## IDH3B, Isocitrate dehydrogenase [NAD] subunit beta, mitochondrial in Homo sapiens (entries 1 to 254 of 1016)

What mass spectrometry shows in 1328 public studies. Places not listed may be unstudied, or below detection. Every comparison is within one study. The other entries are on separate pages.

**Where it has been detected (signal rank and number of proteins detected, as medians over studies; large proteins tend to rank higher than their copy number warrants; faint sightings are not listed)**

* right atrium; #240 of 5200 (2 studies, 210 to 260)
* left atrium; #270 of 5300 (1 study)
* hippocampal graft (Homo sapiens with Mus musculus); #340 of 7600 (1 study)
* QH cells; #240 of 3500 (1 study)
* PEO1 cells; #320 of 6300 (1 study)
* germinal vesicle oocytes; #330 of 6000 (1 study)
* premotor cortex; #270 of 3700 (1 study)
* melanoma; #390 of 7300 (3 studies, 210 to 2100)
* 2-cell embryo; #360 of 6100 (1 study)
* left ventricle myocardium; #240 of 2700 (3 studies, 240 to 510)
* blastocyst; #360 of 5800 (1 study)
* perirhinal cortex; #340 of 4900 (1 study)
* sensorimotor cortex; #280 of 3200 (1 study)
* oocytes; #230 of 1900 (1 study)
* OV231 cells; #440 of 7200 (1 study)
* right ventricle myocardium; #270 of 2600 (1 study)
* cervical squamous cell carcinoma cells; #420 of 6300 (1 study)
* head and neck squamous cell carcinoma tumor; #510 of 9200 (1 study)
* iPSC-derived cardiomyocytes; #420 of 6000 (7 studies, 250 to 2200)
* myocardium; #300 of 2800 (1 study)
* cerebellum; #350 of 3700 (5 studies, 220 to 850)
* middle temporal gyrus; #350 of 3200 (1 study)
* MDA-MB-435 cells; #290 of 2000 (1 study)
* interventricular septum; #470 of 5400 (1 study)
* cerebral cortex; #480 of 5500 (5 studies, 230 to 570)
* left ventricle; #470 of 5000 (5 studies, 260 to 800)
* SF188 cells; #350 of 2800 (1 study)
* VCaP cells; #530 of 6300 (2 studies, 330 to 730)
* SK-MEL-28 cells; #570 of 7000 (2 studies, 400 to 740)
* N/TERT-1 keratinocytes; #580 of 6900 (1 study)
* NCI-H660 cells; #680 of 9500 (1 study)
* right atrial appendage; #440 of 3900 (1 study)
* Merkel cell carcinoma xenograft tumor (Homo sapiens with Mus musculus); #730 of 11000 (1 study)
* heart left ventricle; #400 of 3100 (5 studies, 220 to 480)
* amygdala; #300 of 1700 (1 study)
* A549-ACE2 cells (Homo sapiens with Severe acute respiratory syndrome-related coronavirus); #550 of 5700 (1 study)
* TT cells; #660 of 8100 (1 study)
* SK-MEL-239 cells; #510 of 4700 (1 study)
* hippocampus; #480 of 4100 (4 studies, 290 to 2200)
* SU.86.86 cells; #670 of 7900 (1 study)
* brain; #500 of 4300 (6 studies, 110 to 910)
* temporal cortex; #530 of 4800 (2 studies, 510 to 560)
* brainstem; #500 of 4000 (1 study)
* prefrontal cortex; #320 of 1600 (3 studies, 280 to 730)
* Purkinje cells; #460 of 3400 (1 study)
* COR-L24 cells; #750 of 8500 (1 study)
* brain parenchyma; #200 of 570 (1 study)
* glioma stem cells; #690 of 7000 (3 studies, 440 to 2400)
* bladder cancer cell lines; #580 of 4900 (1 study)
* stem cell-derived cardiomyocyte aggregates; #530 of 4000 (1 study)
* pancreatic cancer cells; #670 of 6300 (3 studies, 290 to 2100)
* SK-BR-3 cells; #640 of 5600 (3 studies, 440 to 2700)
* frontal cortex; #510 of 3500 (6 studies, 400 to 760)
* HMy2.C1R cells; #760 of 7700 (1 study)
* cerebellar cortex; #330 of 1500 (1 study)
* bone marrow plasma cells; #610 of 4900 (2 studies, 490 to 730)
* NCI-H929 cells; #800 of 8500 (1 study)
* breast cell lines; #440 of 2300 (1 study)
* proximal tubular epithelial cells; #720 of 6400 (1 study)
* craniopharyngioma; #550 of 3600 (1 study)
* OMM2.3 cells; #520 of 3300 (1 study)
* left atrial appendage; #430 of 2200 (1 study)
* BT12 cells; #450 of 2400 (1 study)
* dentate gyrus; #650 of 4900 (1 study)
* occipital cortex; #580 of 3800 (1 study)
* OV81.2 cells; #800 of 7200 (1 study)
* Ramos cells; #640 of 4500 (5 studies, 510 to 1300)
* acute myeloid leukemia cells; #630 of 4300 (1 study)
* retina; #620 of 4100 (2 studies)
* 1321N1 cells; #1000 of 11000 (1 study)
* soleus muscle; #670 of 4700 (2 studies, 480 to 850)
* LS1034 cells; #870 of 7900 (1 study)
* prostate tumor orthograft (Homo sapiens with Mus musculus); #530 of 3000 (1 study)
* KYSE-270 cells; #890 of 8300 (1 study)
* jejunal enterocytes; #770 of 6200 (1 study)
* substantia nigra; #560 of 3200 (4 studies, 270 to 620)
* T-REx-293 cells; #840 of 7100 (2 studies, 770 to 910)
* cultured cancer cells; #920 of 8300 (1 study)
* GAMG cells; #850 of 7000 (2 studies, 640 to 1000)
* T2 cells; #700 of 4700 (1 study)
* heart; #540 of 2800 (5 studies, 290 to 920)
* RC-K8 cells; #910 of 7800 (1 study)
* Huh7 cells (Homo sapiens with MERS coronavirus); #850 of 6900 (1 study)
* A549 cells (Homo sapiens with Severe acute respiratory syndrome coronavirus 2); #650 of 4100 (4 studies, 640 to 1100)
* HEK293T cells (Homo sapiens with Severe acute respiratory syndrome coronavirus 2); #750 of 5200 (1 study)
* olfactory bulb; #570 of 3000 (2 studies, 490 to 650)
* JJN-3 cells; #950 of 8400 (1 study)
* cardiac organoids; #760 of 5200 (2 studies, 710 to 800)
* colorectal cancer organoids; #830 of 6200 (3 studies, 550 to 1200)
* CD4+ CAR-T cells; #750 of 5100 (1 study)
* induced hepatocytes; #810 of 5900 (1 study)
* KM12C cells; #880 of 6800 (1 study)
* LS180 cells; #1100 of 11000 (1 study)
* pheochromocytoma cells; #640 of 3600 (1 study)
* A549 cells (Homo sapiens with Influenza A virus); #900 of 7100 (4 studies, 790 to 1200)
* dorsolateral prefrontal cortex; #580 of 2800 (1 study)
* parietal cortex; #660 of 3700 (1 study)
* glioblastoma stem cells; #590 of 2900 (2 studies, 430 to 750)
* B cells; #730 of 4400 (2 studies, 670 to 780)
* urothelial cells; #950 of 7500 (1 study)
* retinal pigment epithelium; #930 of 7100 (1 study)
* urothelial cells (Homo sapiens with BK polyomavirus); #960 of 7500 (1 study)
* synovial membrane; #920 of 7000 (1 study)
* OE33 cells; #750 of 4600 (2 studies, 590 to 920)
* testis; #860 of 5700 (1 study)
* patient-derived tumoroids; #920 of 6600 (1 study)
* temporal lobe; #700 of 3800 (1 study)
* gastric cancer cell lines; #990 of 7500 (1 study)
* iPSC-derived cardioids; #770 of 4600 (1 study)
* 451Lu cells; #720 of 4000 (1 study)
* mesangial cells; #950 of 6800 (1 study)
* A549-hACE2 cells; #940 of 6700 (1 study)
* glioblastoma tumor; #640 of 3100 (1 study)
* WM239A cells; #980 of 7200 (1 study)
* RH36 cells; #760 of 4300 (1 study)
* LNCaP AI cells; #960 of 6700 (1 study)
* 293T cells (Homo sapiens with Severe acute respiratory syndrome coronavirus 2); #1000 of 7600 (1 study)
* prostate cancer cells; #1100 of 8400 (2 studies, 980 to 1200)
* MDA-MB-415 cells; #750 of 4000 (1 study)
* iPSC-derived cortical neurons; #800 of 4600 (1 study)
* HAP1 cells; #990 of 7000 (12 studies, middle half 840 to 1400)
* A549 cells (Homo sapiens with Human adenovirus C serotype 5); #890 of 5600 (1 study)
* renal proximal tubular epithelial cells; #1000 of 7500 (1 study)
* U937 cells; #880 of 5400 (6 studies, 650 to 1500)
* A549-hACE2 cells (Homo sapiens with Severe acute respiratory syndrome coronavirus 2); #980 of 6700 (1 study)
* muscle-tendon tissue; #660 of 3000 (1 study)
* HaCaT cells; #690 of 3200 (8 studies, middle half 580 to 910)
* organotypic epidermis; #1000 of 6700 (1 study)
* HEK293A cells; #810 of 4400 (1 study)
* H4 cells; #890 of 5100 (1 study)
* HEK293 Flp-In cells; #1100 of 8400 (1 study)
* enteroids; #990 of 6300 (1 study)
* C-28/I2 cells; #780 of 3800 (1 study)
* renal proximal tubular epithelial cells (Homo sapiens with BK polyomavirus); #1100 of 7500 (1 study)
* patient-derived glioblastoma cells; #810 of 4100 (1 study)
* iPSC-derived dopaminergic neurons; #1200 of 8800 (1 study)
* paraganglioma; #750 of 3500 (1 study)
* RKO cells; #960 of 5600 (8 studies, middle half 930 to 1300)
* OCI cells; #690 of 2900 (1 study)
* low-grade serous ovarian carcinoma cell lines; #950 of 5500 (1 study)
* RD cells (Homo sapiens with Enterovirus A71); #660 of 2600 (1 study)
* GP2d cells; #1000 of 6200 (1 study)
* MD55A3 cells; #1100 of 7700 (1 study)
* Huh7 cells; #1100 of 7000 (12 studies, middle half 920 to 1300)
* THP-1 macrophages (Homo sapiens with Vaccinia virus); #1100 of 7200 (1 study)
* skeletal muscle fibers; #620 of 2300 (6 studies, 420 to 850)
* OECM-1 cells; #1100 of 6700 (1 study)
* EBC-1 cells; #1100 of 7100 (1 study)
* motor cortex; #730 of 3000 (1 study)
* lymphoma cell lines; #1300 of 9100 (1 study)
* Jurkat cells; #990 of 5600 (19 studies, middle half 820 to 1200)
* SD-1 cells; #1000 of 5700 (1 study)
* cancer cell lines; #1100 of 6900 (2 studies, 580 to 1600)
* NCI-H23 cells; #1000 of 6100 (2 studies, 940 to 1100)
* CD4+CCR6+ T cells; #940 of 5000 (1 study)
* tumor pericytes; #1000 of 5600 (1 study)
* NB4 cells; #940 of 4900 (2 studies, 660 to 1200)
* Calu-3 cells; #1200 of 7400 (2 studies, 870 to 1500)
* MNT-1 cells; #1000 of 5800 (2 studies)
* jejunal mucosa; #1100 of 6400 (1 study)
* jejunal enteroids; #1100 of 6700 (1 study)
* fibroblasts (Homo sapiens with Human betaherpesvirus 5); #1100 of 6900 (1 study)
* diffuse intrinsic pontine glioma cells; #690 of 2600 (1 study)
* sperm; #690 of 2600 (9 studies, middle half 570 to 1000)
* U251 cells; #1000 of 5400 (3 studies, 770 to 1300)
* HEK293 cells; #1000 of 5900 (49 studies, middle half 760 to 1500)
* MKN45 cells; #680 of 2400 (1 study)
* ERα-CALUX cells; #940 of 4700 (1 study)
* medulloblastoma tumor; #1200 of 8300 (1 study)
* giant cell tumor of bone cells; #1200 of 7000 (1 study)
* P12-ICHIKAWA cells; #790 of 3300 (1 study)
* LNCaP-abl cells; #600 of 1900 (1 study)
* cultured breast cell line; #1200 of 6900 (1 study)
* AML blasts; #1000 of 5800 (2 studies, 930 to 1200)
* PLB-985 cells; #1100 of 5900 (1 study)
* Panc 10.05 cells; #1000 of 5500 (1 study)
* A549-ACE2 cells (Homo sapiens with Severe acute respiratory syndrome coronavirus 2); #1000 of 5700 (3 studies, 610 to 1200)
* osteosarcoma cells; #1200 of 7100 (1 study)
* liver spheroids; #840 of 3600 (2 studies, 730 to 950)
* A549-ACE2 cells; #1100 of 5700 (3 studies, 620 to 1100)
* naive B cells; #800 of 3300 (2 studies, 750 to 850)
* mature monocyte-derived dendritic cells (Homo sapiens with human herpesvirus 2); #870 of 3800 (1 study)
* white matter; #710 of 2600 (5 studies, 500 to 1100)
* BT-20 cells; #1100 of 6000 (2 studies, 990 to 1200)
* PNT1A cells; #1000 of 5300 (1 study)
* HepAD38 cells; #940 of 4400 (1 study)
* pluripotent stem cells; #1100 of 5600 (1 study)
* U1 cells (Homo sapiens with Human immunodeficiency virus 1); #1100 of 6400 (1 study)
* kidney cortex; #970 of 4600 (2 studies, 850 to 1100)
* A549 cells; #1100 of 6300 (26 studies, middle half 840 to 1200)
* SK-MEL-2 cells; #1200 of 6600 (1 study)
* valve interstitial cells; #1200 of 7600 (1 study)
* 22Rv1 cells; #1000 of 5100 (8 studies, middle half 910 to 1900)
* Huh7 cells (Homo sapiens with SARS coronavirus); #1200 of 6500 (1 study)
* midbrain organoids; #1200 of 6300 (1 study)
* KMS-34 cells; #1000 of 4700 (1 study)
* DKFZ-BT66 cells; #1100 of 5700 (1 study)
* lymphoblastoid cells; #890 of 3600 (2 studies, 720 to 1000)
* Hep3B2.1-7 cells; #1200 of 6600 (1 study)
* HCT116 cells; #1100 of 5300 (33 studies, middle half 970 to 1300)
* Calu-3 cells (Homo sapiens with Severe acute respiratory syndrome coronavirus 2); #1300 of 7400 (4 studies, 1100 to 1700)
* OCI-AML2 cells; #1100 of 5200 (2 studies, 780 to 1400)
* KM12SM cells; #1200 of 6700 (1 study)
* THP-1 cells (Homo sapiens with Semliki Forest virus); #1000 of 4900 (1 study)
* SW480 cells; #1200 of 6700 (8 studies, middle half 960 to 1300)
* adipose tissue mast cells; #810 of 3000 (1 study)
* T-ALL cells; #1000 of 4800 (2 studies, 990 to 1100)
* KG-1 cells; #1200 of 6000 (1 study)
* ileum; #890 of 3500 (1 study)
* medulla oblongata; #810 of 2900 (1 study)
* AMO-1 cells; #940 of 3900 (2 studies, 890 to 990)
* A673 cells; #1200 of 5900 (2 studies, 960 to 1300)
* ML-2 cells; #1100 of 5800 (1 study)
* kidney tubulointerstitium; #1200 of 6800 (1 study)
* adrenal medulla; #740 of 2400 (1 study)
* MDA-MB-231-LM2 cells; #1100 of 5600 (1 study)
* VM-Cub-1 cells; #740 of 2400 (1 study)
* SW620 cells; #1200 of 6500 (5 studies, 630 to 1700)
* subcutaneous adipose tissue; #1000 of 4800 (2 studies, 520 to 1600)
* pancreatic neuroendocrine neoplasm; #1300 of 7000 (1 study)
* SUM159PT cells; #1100 of 5600 (6 studies, 800 to 4400)
* cultured adipocytes; #1200 of 6000 (1 study)
* SNU-C5 cells (Homo sapiens with Escherichia coli); #1500 of 9100 (1 study)
* occipital artery; #990 of 4200 (1 study)
* HBLAK cells; #750 of 2400 (1 study)
* LX-2 cells; #1300 of 7300 (2 studies, 940 to 1700)
* B-ALL cells; #660 of 1800 (1 study)
* 293T cells; #1100 of 5400 (2 studies, 990 to 1300)
* RT-112 cells; #780 of 2600 (1 study)
* JeKo-1 cells; #1200 of 5500 (1 study)
* LM3 cells; #1100 of 5300 (1 study)
* colon goblet cells; #1300 of 6800 (1 study)
* HFFF-TERT fibroblasts (Homo sapiens with human cytomegalovirus); #1200 of 5800 (1 study)
* granulosa cells; #980 of 4000 (4 studies, 790 to 2200)
* AGS cells; #1100 of 5300 (3 studies, 860 to 1900)
* cardiac microtissue; #900 of 3300 (1 study)
* HCC1937 cells; #1000 of 4100 (1 study)
* bronchial epithelial cells (Homo sapiens with Severe acute respiratory syndrome-related coronavirus); #1200 of 5400 (1 study)
* iPSC-derived microglia; #1100 of 4800 (4 studies, 750 to 1600)
* LP-1 cells; #1400 of 8100 (1 study)
* BxPC-3 cells; #910 of 3300 (3 studies, 910 to 1400)
* HK-2 cells; #1100 of 4600 (2 studies, 610 to 1500)
* anterior lens capsule; #1200 of 5500 (1 study)
* MelJuSo cells; #1100 of 5000 (2 studies, 980 to 1300)
* SW1463 cells; #1500 of 8600 (1 study)
* MCF10A cells; #1100 of 4500 (10 studies, middle half 1000 to 1300)
* OCI-Ly1 cells; #1400 of 7900 (1 study)
* HEK293T cells; #1100 of 5300 (44 studies, middle half 850 to 1600)
* HaCaT cells (Homo sapiens with Human alphaherpesvirus 1); #1200 of 5800 (1 study)
* OPM-2 cells; #1400 of 8100 (1 study)
* peripheral blood leukemia cells; #1200 of 5600 (3 studies)
* BPH1 cells; #640 of 1600 (1 study)
* HepG2 cells; #1200 of 6000 (20 studies, middle half 970 to 1700)
* HSMM-C3 cells; #1000 of 4100 (1 study)